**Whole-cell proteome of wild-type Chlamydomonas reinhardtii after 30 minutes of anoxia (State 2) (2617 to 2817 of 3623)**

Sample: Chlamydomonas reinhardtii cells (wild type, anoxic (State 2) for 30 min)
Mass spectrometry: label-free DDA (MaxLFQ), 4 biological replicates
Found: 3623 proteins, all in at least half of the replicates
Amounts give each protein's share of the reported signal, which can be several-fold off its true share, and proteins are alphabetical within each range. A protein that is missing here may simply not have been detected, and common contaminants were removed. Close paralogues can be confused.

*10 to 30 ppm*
CHLREDRAFT_32523, Acyl-lipid (7-3)-desaturase, chloroplastic
CHLRE_01g009950v5, NEP1 NEP1-like protein aka Cre01.g009950_4532.1
CHLRE_01g015950v5, CPL11 translation factor aka Cre01.g015950_4532.1
CHLRE_01g024150v5, __unknown protein__ aka Cre01.g024150_4532.1
CHLRE_01g024950v5, __unknown protein__ aka Cre01.g024950_4532.1
CHLRE_01g026900v5, SSA14 Kynurenine 3-monooxygenase aka Cre01.g026900.t2.1
CHLRE_01g027150v5, HEL5 DEAD/DEAH-box helicase possibly plastid targeted aka CPLD46 aka Cre01.g027150_4532.1
CHLRE_01g028350v5, DEG8 Deg protease aka Cre01.g028350_4532.1
CHLRE_01g028450v5, __unknown protein__ aka Cre01.g028450_4532.1
CHLRE_01g033400v5, TIM9 Mitochondrial inner membrane translocase subunit aka Cre01.g033400_4532.1
CHLRE_01g034380v5, __unknown protein__
CHLRE_01g045600v5, SRR12 Speract/scavenger receptor, transmembrane glycoprotein aka Cre01.g045600_4532.1
CHLRE_01g053288v5, __unknown protein__
CHLRE_01g063267v5, BLP1 Bystin-like protein aka Cre01.g063267_4532.1
CHLRE_02g074150v5, COP5 Chlamoypsin 5
CHLRE_02g074950v5, __unknown protein__
CHLRE_02g083065v5, __unknown protein__
CHLRE_02g086100v5, CGL40 Conserved in the Green Lineage
CHLRE_02g086850v5, __unknown protein__ aka Cre02.g086850_4532.1
CHLRE_02g087150v5, __unknown protein__ aka Cre02.g087150_4532.1
CHLRE_02g087450v5, __unknown protein__
CHLRE_02g091150v5, SEC24A COP-II coat subunit aka Cre02.g091150_4532.1
CHLRE_02g095071v5, __unknown protein__
CHLRE_02g095105v5, __unknown protein__ aka Cre02.g095105_4532.1
CHLRE_02g102000v5, ARL5 ARF-like GTPase aka Cre02.g102000_4532.1
CHLRE_02g104550v5, Paf1 complex subunit CDC73 aka Cre02.g104550_4532.1
CHLRE_02g110500v5, __unknown protein__
CHLRE_02g142351v5, __unknown protein__
CHLRE_02g142650v5, __unknown protein__
CHLRE_03g143847v5, __unknown protein__ aka Cre03.g143847_4532.1
CHLRE_03g149150v5, __unknown protein__ aka Cre03.g149150_4532.1
CHLRE_03g149500v5, __unknown protein__ aka Cre03.g149500_4532.1
CHLRE_03g152900v5, MPA5 Metallophosphoesterase/metallo-dependent phosphatase
CHLRE_03g156150v5, HEL13 DEAD/DEAH box helicase aka Cre03.g156150_4532.1
CHLRE_03g167924v5, __unknown protein__ aka Cre03.g167924_4532.1
CHLRE_03g174300v5, __unknown protein__ aka Cre03.g174300_4532.1
CHLRE_03g175250v5, SQS1 Squalene synthase aka Cre03.g175250_4532.1 aka Cre03.g175250.t2.1
CHLRE_03g176050v5, __unknown protein__ aka Cre03.g176050_4532.1
CHLRE_03g176500v5, __unknown protein__ aka Cre03.g176500_4532.1
CHLRE_03g176550v5, PRMT5 Protein-/Histone-arginine N-methyltransferase
CHLRE_03g191950v5, CGLD31 RimM-like protein
CHLRE_03g194250v5, __unknown protein__ aka Cre03.g194250_4532.1
CHLRE_03g205050v5, DGTT4 conserved expressed protein related to diacylglycerol acyl transferase aka Cre03.g205050_4532.1
CHLRE_03g208100v5, RNB1 3'-5' exoribonuclease II
CHLRE_04g212500v5, CGL42 Conserved in the Green Lineage aka Cre04.g212500_4532.1
CHLRE_04g218500v5, __unknown protein__ aka Cre04.g218500_4532.1
CHLRE_04g219250v5, IFT52 Intraflagellar transport protein 52 aka Cre04.g219250_4532.1 aka Cre04.g219250_4532.2
CHLRE_04g221350v5, __unknown protein__ aka Cre04.g221350_4532.1
CHLRE_04g232602v5, GRX4 Glutaredoxin, CGFS type aka Cre04.g232602_4532.1
CHLRE_05g233303v5, __unknown protein__
CHLRE_05g238200v5, __unknown protein__ aka Cre05.g238200_4532.1
CHLRE_06g255850v5, __unknown protein__ aka Cre09.g400900.t1.2 aka Cre17.g730817.t1.1 aka Cre17.g730817.t2.1
CHLRE_06g260250v5, CEM1 putative proton extrusion protein cemA, chloroplastic
CHLRE_06g260600v5, Phosphoprotein phosphatase 2A regulatory subunit related
CHLRE_06g261900v5, FAP71 Flagellar Associated Protein 71 aka Cre06.g261900_4532.1
CHLRE_06g267300v5, __unknown protein__ aka Cre06.g267300_4532.1
CHLRE_06g268450v5, __unknown protein__
CHLRE_06g270100v5, SBE2 Starch Branching Enzyme aka Cre06.g270100_4532.1 aka Cre06.g270100_4532.2
CHLRE_06g277050v5, __unknown protein__ aka Cre06.g277050_4532.1
CHLRE_06g283634v5, __unknown protein__ aka Cre06.g283634_4532.1 aka Cre06.g283634.t2.1
CHLRE_06g286600v5, __unknown protein__ aka Cre06.g286600_4532.1
CHLRE_06g288650v5, __unknown protein__ aka Cre06.g288650_4532.1
CHLRE_06g298600v5, __unknown protein__ aka Cre06.g298600_4532.1
CHLRE_06g302900v5, __unknown protein__ aka Cre06.g302900_4532.1
CHLRE_06g304600v5, __unknown protein__ aka Cre06.g304600_4532.1 aka Cre06.g304600_4532.2
CHLRE_06g309300v5, Dimethyl transferase for modification of 16S rRNA aka KSGA1 aka Cre06.g309300_4532.1
CHLRE_06g310000v5, AP4E1 Epsilon4-Adaptin aka Cre06.g310000_4532.1
CHLRE_07g324000v5, __unknown protein__ aka NUP160 aka Cre07.g324000_4532.1
CHLRE_07g325755v5, __unknown protein__ aka Cre07.g325755_4532.1
CHLRE_07g328850v5, CNK8 NimA-related protein kinase aka Cre07.g328850_4532.1
CHLRE_07g332800v5, __unknown protein__ aka Cre07.g332800_4532.1
CHLRE_07g333900v5, NUOA8 ubiquinol-cytochrome c oxidoreductase chaperone aka Cre07.g333900_4532.1
CHLRE_07g334250v5, __unknown protein__
CHLRE_07g334350v5, __unknown protein__ aka Cre07.g334350_4532.1
CHLRE_07g335750v5, IFT88 Intraflagellar Transport Protein 88 aka Cre07.g335750_4532.1
CHLRE_07g338900v5, __unknown protein__ aka Cre07.g338900_4532.1
CHLRE_07g340650v5, CGL149 Conserved in the Green Lineage aka Cre07.g340650_4532.1
CHLRE_07g346350v5, __unknown protein__
CHLRE_07g353230v5, __unknown protein__ aka Cre07.g353230_4532.1
CHLRE_07g353700v5, __unknown protein__
CHLRE_07g354551v5, FAP65 Flagellar Associated Protein 65 aka Cre07.g354551_4532.1
CHLRE_08g358563v5, __unknown protein__
CHLRE_08g358579v5, __unknown protein__ aka Cre08.g358579_4532.1 aka Cre08.g358579_4532.2
CHLRE_08g365450v5, __unknown protein__ aka Cre08.g365450_4532.1
CHLRE_08g368400v5, NTR1 NADPH-dependent thioredoxin reductase, selenoprotein
CHLRE_08g373450v5, SBE4 Starch Branching Enzyme
CHLRE_08g379650v5, TIC20 20 kDa translocon at the inner membrane of chloroplasts aka Cre08.g379650_4532.1
CHLRE_08g379950v5, PFH17 Prolyl 4-hydroxylase 17 aka Cre08.g379950_4532.1 aka Cre08.g379950_4532.3
CHLRE_08g380151v5, __unknown protein__ aka Cre08.g380151_4532.1
CHLRE_08g381516v5, __unknown protein__ aka Cre08.g381516_4532.1
CHLRE_08g383101v5, FAP324 Flagellar Associated Protein 324
CHLRE_08g383550v5, __unknown protein__ aka Cre08.g383550_4532.1
CHLRE_09g386875v5, __unknown protein__
CHLRE_09g390100v5, S-adenosyl-L-methionine-dependent methyltransferase
CHLRE_09g390319v5, __unknown protein__ aka Cre09.g390319_4532.1
CHLRE_09g391838v5, __unknown protein__ aka Cre09.g391838_4532.1 aka Cre09.g391838_4532.2 aka Cre09.g391838_4532.3
CHLRE_09g394547v5, __unknown protein__ aka Cre09.g394547_4532.1
CHLRE_09g397512v5, __unknown protein__ aka HSPBP1 aka Cre09.g397512_4532.1
CHLRE_09g398700v5, CPLD27 coclaurine N-methyltransferase aka Cre09.g398700_4532.1
CHLRE_09g399178v5, CSN5 COP signalosome subunit aka Cre09.g399178_4532.1
CHLRE_09g400553v5, TOR1 Target of rapamycin aka Cre09.g400553_4532.1
CHLRE_09g403145v5, __unknown protein__
CHLRE_09g404400v5, Sin3 complex component
CHLRE_09g408550v5, __unknown protein__ aka SAE1 aka Cre09.g408550_4532.1
CHLRE_09g410050v5, putative Cation-transporting ATPase aka Cre09.g410050_4532.1
CHLRE_09g416000v5, Pre-mRNA processing factor 3-like protein aka PRP3 aka Cre09.g416000_4532.1
CHLRE_09g416250v5, MYO2 Myosin heavy chain, class VIII aka Cre09.g416250_4532.1
CHLRE_09g416700v5, Related to rhamnosyl methyltransferase
CHLRE_10g424850v5, Pre-mRNA-splicing factor aka PRP31 aka Cre10.g424850_4532.1 aka Cre10.g424850_4532.2
CHLRE_10g434400v5, PF6 Flagellar central pair-associated protein aka Cre10.g434400_4532.1
CHLRE_10g436650v5, HEL45 DEAD/DEAH box helicase-related protein aka Cre10.g436650_4532.1
CHLRE_10g447300v5, DDI1 DNA-damage inducible protein 1 homolog aka Cre10.g447300_4532.1
CHLRE_10g447950v5, __unknown protein__ aka Cre10.g447950_4532.1
CHLRE_10g448650v5, KDG5 Diacylglycerol kinase aka Cre10.g448650_4532.1
CHLRE_10g450500v5, __unknown protein__ aka Cre10.g450500_4532.1
CHLRE_10g458900v5, SRR33 Scavenger receptor cysteine rich (SRCR) protein aka Cre10.g458900_4532.1
CHLRE_10g461350v5, BUG23 Basal body protein
CHLRE_10g462350v5, __unknown protein__ aka Cre10.g462350_4532.1
CHLRE_10g465850v5, __unknown protein__
CHLRE_10g466350v5, conserved ser/thr protein kinase aka SNRK2H aka Cre10.g466350_4532.1
CHLRE_10g466850v5, FKB18 peptidyl-prolyl cis-trans isomerase, FKBP-type
CHLRE_11g467575v5, CLPB4 ClpB chaperone, Hsp100 family
CHLRE_11g467712v5, __unknown protein__
CHLRE_11g475900v5, __unknown protein__ aka Cre11.g475900_4532.1
CHLRE_11g482450v5, __unknown protein__
CHLRE_12g484350v5, __unknown protein__ aka SNRKBG1 aka Cre12.g484350_4532.2
CHLRE_12g487850v5, CGL49 ARF/SAR superfamily small monomeric GTP binding protein aka Cre12.g487850_4532.1
CHLRE_12g491500v5, UBC1 Ubiquitin-activating enzyme E1
CHLRE_12g492950v5, RIR1 Ribonucleoside-diphosphate reductase R1 subunit aka Cre12.g492950_4532.1
CHLRE_12g494000v5, CGL82 Conserved, expressed protein with meprin and TRAF homology domain aka Cre12.g494000_4532.1 aka Cre12.g494000_4532.2
CHLRE_12g499150v5, __unknown protein__ aka Cre12.g499150_4532.2
CHLRE_12g507300v5, LCI30 Low-CO2-inducible protein 30 aka Cre12.g507300_4532.1
CHLRE_12g507700v5, __unknown protein__
CHLRE_12g508200v5, __unknown protein__ aka Cre12.g508200_4532.1
CHLRE_12g510900v5, HSLU1 ATP-dependent subunit of the HslUV protease aka Cre12.g510900_4532.1
CHLRE_12g510950v5, __unknown protein__ aka Cre12.g510950_4532.1
CHLRE_12g511400v5, PPR4 PPR-Cyclin protein
CHLRE_12g514950v5, CGLD17 Conserved in the Green Lineage and Diatoms
CHLRE_12g521350v5, SLY1 SM/Sec1-family protein, SLY1 homolog aka Cre12.g521350_4532.1
CHLRE_12g521450v5, CLPP2 peptidase subunit of mitochondrial ClpXP protease
CHLRE_12g521750v5, __unknown protein__
CHLRE_12g524500v5, Putative prot?ine N-methyltransferase
CHLRE_12g524600v5, __unknown protein__ aka Cre12.g524600_4532.1
CHLRE_12g526850v5, HEL56 DEAD box ATP-dependent RNA helicase aka Cre12.g526850_4532.2
CHLRE_12g527500v5, __unknown protein__ aka Cre12.g527500_4532.1
CHLRE_12g540200v5, HEL58 DEAD/DEAH box helicase aka Cre12.g540200_4532.1
CHLRE_13g565600v5, __unknown protein__ aka Cre13.g565600_4532.1
CHLRE_13g569750v5, __unknown protein__ aka Cre13.g569750_4532.1
CHLRE_13g587100v5, PCYA1 Phycocyanobilin ferredoxin oxidoreductase-like protein aka Cre13.g587100_4532.1
CHLRE_13g592150v5, DEAD-box ATP-dependent RNA helicase 21
CHLRE_13g606850v5, __unknown protein__ aka Cre13.g606850_4532.1
CHLRE_14g610501v5, Short-chain dehydrogenase/reductase aka RAA14 aka Cre14.g610501_4532.1
CHLRE_14g614850v5, FAP33 Flagellar Associated Protein 33 aka Cre14.g614850_4532.2
CHLRE_14g615800v5, __unknown protein__
CHLRE_14g619350v5, __unknown protein__ aka Cre14.g619350_4532.1
CHLRE_14g625500v5, FAP254 Ankyrin Repeat Flagellar Associated Protein 254 aka Cre14.g625500_4532.2
CHLRE_14g625550v5, FAP410 Flagellar Associated Protein 410 aka Cre14.g625550_4532.1 aka Cre14.g625550.t2.1
CHLRE_14g629750v5, MME2 NADP malic enzyme aka Cre14.g629750_4532.1
CHLRE_14g633650v5, PRP6 Splicing factor, component of the U4/U6-U5 snRNP complex
CHLRE_16g656650v5, Phosphoglycolate phosphatase/2-deoxygucose-6-phosphate phosphatase aka Cre16.g656650_4532.1
CHLRE_16g659600v5, __unknown protein__
CHLRE_16g662000v5, HEL62 DEAD/DEAH box helicase
CHLRE_16g662800v5, PRP4 Splicing factor, component of the U4/U6-U5 snRNP complex
CHLRE_16g673281v5, __unknown protein__
CHLRE_16g677850v5, __unknown protein__ aka Cre16.g677850_4532.1
CHLRE_16g677950v5, QOR1 NADPH quinone oxidoreductase aka Cre16.g677950_4532.1
CHLRE_16g679150v5, __unknown protein__
CHLRE_16g680454v5, __unknown protein__ aka Cre16.g680454_4532.1
CHLRE_16g681126v5, __unknown protein__ aka Cre16.g681126_4532.1
CHLRE_16g684250v5, __unknown protein__
CHLRE_16g687200v5, __unknown protein__
CHLRE_16g687966v5, FAP5 Flagellar Associated Protein 5 aka Cre16.g687966_4532.1
CHLRE_16g689050v5, Acyl-CoA oxidase/dehydrogenase aka ACX1 aka Cre16.g689050_4532.1
CHLRE_16g690000v5, CGL147 Hydroxyproline O-arabinosyl transferase 2 aka HPAT2 aka Cre16.g690000_4532.1 aka Cre16.g690000_4532.2
CHLRE_16g690879v5, FAP173 Flagellar Associated Protein 173
CHLRE_16g694208v5, __unknown protein__ aka Cre16.g694208_4532.1
CHLRE_17g696700v5, PHC22 Pherophorin-chlamydomonas homolog 22
CHLRE_17g707500v5, __unknown protein__
CHLRE_17g709350v5, SYP5 Qc-SNARE protein, Syn8/Syntaxin8-family aka Cre17.g709350_4532.1
CHLRE_17g715900v5, Similar to Dihydrofolate Reductase-Thymidylate
CHLRE_17g718650v5, __unknown protein__ aka Cre17.g718650_4532.1
CHLRE_17g718950v5, RCA2 RuBisCO activase-like protein aka Cre17.g718950_4532.2
CHLRE_17g724150v5, DRP3 Dynamin-related GTPase aka Cre17.g724150_4532.1
CHLRE_17g724850v5, __unknown protein__ aka Cre17.g724850_4532.1
CHLRE_17g725200v5, __unknown protein__ aka Cre17.g725200_4532.1
CHLRE_17g726000v5, PAP3 Class-II RNA nucleotidyl transferase 3, mitochondrial
CHLRE_17g726650v5, CGL96 Conserved in the Green Lineage aka Cre17.g726650_4532.1
Cre02.g092150.t1.2, CSL Chlamydomonas SHOC2/SUR8-like LRR aka Cre02.g092150_4532.1
Cre02.g092600.t1.2, CPX2 Coproporphyrinogen III oxidase aka Cre02.g092600_4532.1
Cre03.g800415_4532.1, __unknown protein__
Cre06.g254150.t1.2, UTP1 Nucleolar protein, component of the U3 processome
Cre07.g334800.t2.1, FDX4 Apoferredoxin, chloroplast precursor aka Cre07.g334800_4532.1 aka Cre07.g334800.t1.2
Cre12.g533000.t1.2, PHR1 CPD photolyase, class II aka Cre12.g533000_4532.1
Cre12.g801357_4532.1, __unknown protein__
Cre15.g801786_4532.1, __unknown protein__
Cre17.g702500.t1.2, TAB2 conserved chloroplast PsaB RNA binding protein aka Cre17.g702500_4532.1
Cre17.g802021_4532.1, __unknown protein__
CreCp.g802330_4532.1, ftsH ATP-dependent zinc metalloprotease
DRC10, Dynein regulatory complex protein 10
IFT46, Intraflagellar transport protein 46
RSP2, Flagellar radial spoke protein 2